Title: PA 44:1

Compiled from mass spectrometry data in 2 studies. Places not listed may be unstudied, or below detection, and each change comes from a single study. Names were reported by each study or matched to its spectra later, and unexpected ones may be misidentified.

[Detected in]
sciatic nerve (Mus musculus): 2 studies
kidney (Mus musculus): 1 study
retina (Mus musculus): 1 study
blood plasma (Mus musculus): 1 study